**Proton-coupled zinc antiporter SLC30A8 (Slc30a8), Rattus norvegicus**

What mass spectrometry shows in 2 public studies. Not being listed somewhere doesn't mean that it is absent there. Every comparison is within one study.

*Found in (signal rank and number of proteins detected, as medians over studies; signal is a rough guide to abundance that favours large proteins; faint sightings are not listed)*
- INS-1E cells	#1200 of 10000 (1 study)
- INS-1 832/13 cells	#2200 of 3200 (1 study)

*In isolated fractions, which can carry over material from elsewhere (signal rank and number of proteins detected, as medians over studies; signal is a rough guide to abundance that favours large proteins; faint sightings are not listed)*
- INS-1E cells, membranes	#570 of 9300 (1 study)
- INS-1E cells, nucleus	#1200 of 9300 (1 study)

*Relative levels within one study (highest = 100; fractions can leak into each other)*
- fractions of INS-1E cells: membranes 100, nucleus 48, whole 42, cytoplasm 2

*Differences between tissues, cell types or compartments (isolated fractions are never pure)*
- cytoplasm vs total lysate [Rattus norvegicus INS-1E cells]: 25-fold lower (n=3)
- membrane fraction vs total lysate [Rattus norvegicus INS-1E cells]: 1.9-fold higher (n=3)